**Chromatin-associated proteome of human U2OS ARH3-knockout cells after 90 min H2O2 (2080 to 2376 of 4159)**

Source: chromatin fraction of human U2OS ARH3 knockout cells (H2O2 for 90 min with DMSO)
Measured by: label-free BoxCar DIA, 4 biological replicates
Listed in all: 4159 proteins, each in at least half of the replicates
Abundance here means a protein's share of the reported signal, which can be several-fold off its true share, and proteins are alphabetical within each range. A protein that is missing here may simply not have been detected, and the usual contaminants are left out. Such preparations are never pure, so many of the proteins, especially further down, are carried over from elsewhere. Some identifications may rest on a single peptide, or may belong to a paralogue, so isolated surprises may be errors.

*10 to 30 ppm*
AAAS | annotated in: nucleus and nuclear pore complex
ACOT8 | annotated in: peroxisome
ACTN2 | annotated in: cytoplasm and myofibril
ADD2 | annotated in: cytoplasm and cytoskeleton
AHCTF1 | annotated in: cytoplasm and nucleus
AIP | annotated in: cytoplasm
ALDH16A1
ALDH1A2 | annotated in: cytoplasm
ANKRD11 | annotated in: nucleus
ANXA1 | annotated in: nucleus and cytoplasm
ARFGAP1 | annotated in: cytoplasm and Golgi
ATP1B3 | annotated in: apical cell membrane and basolateral cell membrane
ATP5F1D | annotated in: mitochondrion
ATP5PO | annotated in: mitochondrion
AUP1 | annotated in: endoplasmic reticulum and lipid droplet
BABAM2 | annotated in: cytoplasm and nucleus
BACC1 | annotated in: nucleus
BAG6 | annotated in: cytoplasm and cytosol
BCAM | annotated in: cell membrane
BIRC5 | annotated in: cytoplasm and nucleus
BLM | annotated in: nucleus
BMP2K | annotated in: nucleus
BRD3 | annotated in: nucleus and chromosome
CACTIN | annotated in: nucleus and cytoplasm
CAP1 | annotated in: cell membrane
CCDC51 | annotated in: mitochondrion
CCDC59 | annotated in: nucleus
CCNH | annotated in: nucleus
CCNQ
CD2BP2 | annotated in: cytoplasm and nucleus
CDK7 | annotated in: nucleus and cytoplasm
CENPH | annotated in: nucleus and chromosome
CENPU | annotated in: cytoplasm and nucleus
CHD7 | annotated in: nucleus and nucleolus
CHLSN | annotated in: secreted
CHORDC1
CIR1 | annotated in: nucleus and cytoplasm
CISD2 | annotated in: endoplasmic reticulum and mitochondrion
CLK3 | annotated in: nucleus and cytoplasm
CNN2
CNOT2 | annotated in: cytoplasm and nucleus
COL12A1 | annotated in: secreted and extracellular space
COPB1 | annotated in: cytoplasm and Golgi
COPG1 | annotated in: cytoplasm and Golgi
COX11 | annotated in: mitochondrion
COX6C | annotated in: mitochondrion
CROCC | annotated in: cytoplasm and cytoskeleton
CSNK1E | annotated in: cytoplasm and nucleus
CXADR | annotated in: cell membrane and basolateral cell membrane
CYB5R1 | annotated in: membrane
DAPK3 | annotated in: nucleus and pml body
DCTN1 | annotated in: cytoplasm and cytoskeleton
DDX31 | annotated in: nucleus and nucleolus
DDX55 | annotated in: nucleus and nucleoplasm
DENR | annotated in: cytoplasm
DHX29 | annotated in: cytoplasm
DLST | annotated in: mitochondrion and nucleus
DNAH1 | annotated in: cytoplasm and cytoskeleton
DNAJB12 | annotated in: endoplasmic reticulum and nucleus
DNAJB4 | annotated in: cytoplasm and cell membrane
DNTTIP1 | annotated in: nucleus
DPF3 | annotated in: nucleus
DRG1 | annotated in: nucleus and cytoplasm
DSN1 | annotated in: nucleus and chromosome
DUSP11 | annotated in: nucleus
ECHS1 | annotated in: mitochondrion
EDC4 | annotated in: cytoplasm and p-body
EEA1 | annotated in: cytoplasm and early endosome membrane
EFR3A | annotated in: cell membrane and cytoplasm
EHHADH | annotated in: peroxisome
EIF3K | annotated in: nucleus and cytoplasm
ELOB | annotated in: nucleus
EPS8L2 | annotated in: cytoplasm and cell projection
ERC1 | annotated in: cytoplasm and cytoskeleton
ERGIC1 | annotated in: endoplasmic reticulum and Golgi
ETFB | annotated in: mitochondrion
EXOC2 | annotated in: midbody and midbody ring
EXOC5 | annotated in: cytoplasm and midbody
FAM169A | annotated in: nucleus
FARSB | annotated in: cytoplasm
FASTKD5 | annotated in: mitochondrion
FBXL6
FNBP1L | annotated in: cytoplasm and cytoskeleton
FOS | annotated in: nucleus and endoplasmic reticulum
FOSL1 | annotated in: nucleus
FOXK1 | annotated in: nucleus and cytoplasm
FRG1 | annotated in: nucleus and cajal body
G3BP2 | annotated in: cytoplasm and stress granule
GAR1 | annotated in: nucleus and nucleolus
GARS1 | annotated in: cytoplasm and cell projection
GEMIN4 | annotated in: cytoplasm and nucleus
GEMIN5 | annotated in: nucleus and nucleoplasm
GGH | annotated in: secreted and extracellular space
GINS3 | annotated in: nucleus and chromosome
GLE1 | annotated in: nucleus and cytoplasm
GMPS | annotated in: cytoplasm and cytosol
GPKOW | annotated in: nucleus
GSPT1/GSPT2
GTF2A2 | annotated in: nucleus
HACD2 | annotated in: endoplasmic reticulum
HDGF | annotated in: nucleus and cytoplasm
HIBCH | annotated in: mitochondrion
HK2 | annotated in: mitochondrion and cytoplasm
HLA-A | annotated in: cell membrane and endoplasmic reticulum
HSBP1 | annotated in: nucleus
HSD17B11 | annotated in: endoplasmic reticulum and lipid droplet
IDH2 | annotated in: mitochondrion
IDH3A | annotated in: mitochondrion
IFI16 | annotated in: nucleus and cytoplasm
IGF2R | annotated in: Golgi and endosome membrane
ING4 | annotated in: nucleus
ITGAV | annotated in: cell membrane and cell junction
JMJD1C | annotated in: nucleus
KDM1B | annotated in: nucleus and chromosome
KIF20B | annotated in: nucleus and cytoplasm
KIFC1 | annotated in: nucleus and cytoplasm
KLHL7 | annotated in: nucleus and cytoplasm
KPNA1 | annotated in: cytoplasm and nucleus
LDB2/LDB1 | annotated in: nucleus
LENG8
LGALS8 | annotated in: cytoplasmic vesicle and cytoplasm
LMAN1 | annotated in: endoplasmic reticulum and Golgi
LMAN2L | annotated in: endoplasmic reticulum and Golgi
LRPAP1 | annotated in: rough endoplasmic reticulum lumen and endoplasmic reticulum
LRRC40
LSG1 | annotated in: cytoplasm and endoplasmic reticulum
LYN | annotated in: cell membrane and nucleus
MAD1L1 | annotated in: nucleus and chromosome
MAGEA11 | annotated in: nucleus and cytoplasm
MAGED2
MAK16 | annotated in: nucleus and nucleolus
MAN2A1 | annotated in: Golgi
MCAT | annotated in: mitochondrion
MCM10 | annotated in: nucleus
MCRS1 | annotated in: nucleus and nucleolus
MCTS1 | annotated in: cytoplasm
MEAK7 | annotated in: membrane and cytoplasm
MED12 | annotated in: nucleus
MED21 | annotated in: nucleus
MED27 | annotated in: nucleus
MICALL2 | annotated in: cell membrane and cell junction
MKLN1 | annotated in: cytoplasm and cytosol
MLF2 | annotated in: cytoplasm and nucleus
MMP14 | annotated in: cell membrane and melanosome
MMUT | annotated in: mitochondrion and cytoplasm
MPND
MPP7 | annotated in: membrane and lateral cell membrane
MPST | annotated in: cytoplasm and mitochondrion
MRPL1 | annotated in: mitochondrion
MRPL48 | annotated in: mitochondrion
MRPL53 | annotated in: mitochondrion
MRPL9 | annotated in: mitochondrion
MRPS9 | annotated in: mitochondrion
MTCH2 | annotated in: mitochondrion
MTG1 | annotated in: mitochondrion
MTPAP | annotated in: cytoplasm and mitochondrion
MTX1 | annotated in: membrane and mitochondrion
MYL1/MYL3
NCAPD3 | annotated in: nucleus
NCK2 | annotated in: cytoplasm and endoplasmic reticulum
NCOR2 | annotated in: nucleus
NCSTN | annotated in: membrane and cytoplasmic vesicle membrane
NDUFA8 | annotated in: mitochondrion
NDUFB11 | annotated in: mitochondrion
NDUFB3 | annotated in: mitochondrion
NDUFB5 | annotated in: mitochondrion
NDUFB9 | annotated in: mitochondrion
NFRKB | annotated in: nucleus
NME6
NOL9 | annotated in: nucleus and nucleolus
NOP9
NSUN4 | annotated in: mitochondrion
NUDC | annotated in: cytoplasm and cytoskeleton
NUP210 | annotated in: nucleus and nuclear pore complex
NUP58 | annotated in: nucleus and nuclear pore complex
ORC1 | annotated in: nucleus
OXCT1 | annotated in: mitochondrion
P3H3 | annotated in: endoplasmic reticulum
PAK4 | annotated in: cytoplasm
PARD6B | annotated in: cytoplasm and cell membrane
PARP14 | annotated in: nucleus and cytoplasm
PATZ1 | annotated in: nucleus
PDCD2L
PDCD7 | annotated in: nucleus
PDE12 | annotated in: mitochondrion
PGAM1
PGM5 | annotated in: cell junction and adherens junction
PIAS1/PIAS2 | annotated in: nucleus and pml body
PKP2 | annotated in: nucleus and cell junction
PKP3 | annotated in: nucleus and cell junction
PLS1 | annotated in: cytoplasm and cell projection
PLXNA1 | annotated in: cell membrane
PNKP | annotated in: nucleus and chromosome
POGLUT2 | annotated in: endoplasmic reticulum
POLE | annotated in: nucleus
POLG | annotated in: mitochondrion
POLRMT | annotated in: mitochondrion
POP5 | annotated in: nucleus and nucleolus
POT1 | annotated in: nucleus and chromosome
PPAN | annotated in: nucleus and nucleolus
PPME1
PPP1R13L | annotated in: cytoplasm and nucleus
PPP2R5C/PPP2R5D | annotated in: nucleus and chromosome
PSMA5 | annotated in: cytoplasm and nucleus
PSMA6 | annotated in: cytoplasm and nucleus
PSMB2 | annotated in: cytoplasm and nucleus
PSMC6 | annotated in: cytoplasm and nucleus
PSMD2
PSMD7
PSMD8
PTP4A2/PTP4A1 | annotated in: cell membrane and early endosome
PTRH2 | annotated in: mitochondrion
PURA | annotated in: nucleus
PUS1 | annotated in: mitochondrion and nucleus
RAB21 | annotated in: endoplasmic reticulum and Golgi
RAB2A | annotated in: endoplasmic reticulum and melanosome
RAB34 | annotated in: cytoplasm and Golgi
RAB8B | annotated in: cell membrane and cytoplasmic vesicle
RAI1 | annotated in: cytoplasm and nucleus
RALB | annotated in: cell membrane and midbody
RANBP1
RARS1 | annotated in: cytoplasm and cytosol
RBM12 | annotated in: nucleus
RBM27 | annotated in: cytoplasm and nucleus
RBM42 | annotated in: nucleus and cytoplasm
RBPMS2 | annotated in: cytoplasm and nucleus
RDH11 | annotated in: endoplasmic reticulum
RNF169 | annotated in: chromosome and nucleus
RPL37 | annotated in: cytoplasm
RPP14 | annotated in: nucleus and nucleolus
RPRD1A | annotated in: nucleus
RRAS2 | annotated in: cell membrane and Golgi
SCO2 | annotated in: mitochondrion
SCYL1 | annotated in: cytoplasm and cytoskeleton
SDHA | annotated in: mitochondrion
SDHB | annotated in: mitochondrion
SEC24D | annotated in: cytoplasmic vesicle and copii-coated vesicle membrane
SENP7 | annotated in: cytoplasm
SERBP1 | annotated in: cytoplasm and nucleus
SETMAR | annotated in: nucleus and chromosome
SFXN3 | annotated in: mitochondrion
SH3PXD2B | annotated in: cytoplasm and cell projection
SKIC8 | annotated in: nucleus and cytoplasm
SLC16A1 | annotated in: cell membrane and basolateral cell membrane
SLC25A22 | annotated in: mitochondrion
SLC43A3 | annotated in: basolateral cell membrane
SNRNP48 | annotated in: nucleus
SOD2 | annotated in: mitochondrion
SS18 | annotated in: nucleus
STK35 | annotated in: nucleus and nucleolus
SUCLG1 | annotated in: mitochondrion
SYPL1 | annotated in: cytoplasmic vesicle membrane and melanosome
TAF1 | annotated in: nucleus
TAF12 | annotated in: nucleus
TAF4 | annotated in: nucleus
TAF6L | annotated in: nucleus
TATDN1 | annotated in: nucleus
TBP | annotated in: nucleus
TBX1 | annotated in: nucleus
TCEA1 | annotated in: nucleus
TGFB1 | annotated in: secreted and extracellular space
TIMM21 | annotated in: mitochondrion
TIMM50 | annotated in: mitochondrion and nucleus
TMCO1 | annotated in: endoplasmic reticulum and Golgi
TMED10 | annotated in: endoplasmic reticulum and Golgi
TMED9 | annotated in: endoplasmic reticulum and Golgi
TMEM214 | annotated in: endoplasmic reticulum
TMX1 | annotated in: endoplasmic reticulum and mitochondrion
TOPBP1 | annotated in: nucleus and chromosome
TRIP10 | annotated in: cytoplasm and cytoskeleton
TRMU | annotated in: mitochondrion
TRPS1 | annotated in: nucleus
TSG101 | annotated in: cytoplasm and early endosome membrane
TTC14
TTF2 | annotated in: cytoplasm and nucleus
UBAP2L | annotated in: nucleus and chromosome
UFSP2 | annotated in: endoplasmic reticulum and cytoplasm
UGGT1 | annotated in: endoplasmic reticulum
UIMC1 | annotated in: nucleus
UQCRB | annotated in: mitochondrion
USP27X/USP22 | annotated in: cytoplasm and cytosol
USP35 | annotated in: cytoplasm and mitochondrion
USP36 | annotated in: nucleus and nucleolus
USP48 | annotated in: cytoplasm and nucleus
UTP23 | annotated in: nucleus and nucleolus
UTP6 | annotated in: nucleus and nucleolus
VPS26A | annotated in: cytoplasm and endosome membrane
VPS36 | annotated in: cytoplasm and endosome
VPS45 | annotated in: Golgi and endosome membrane
WAPL | annotated in: nucleus and chromosome
WDR74 | annotated in: nucleus and nucleolus
YJU2 | annotated in: nucleus
ZEB1 | annotated in: nucleus
ZFX | annotated in: nucleus
ZHX1 | annotated in: nucleus
ZNF131 | annotated in: nucleus
ZNF318 | annotated in: nucleus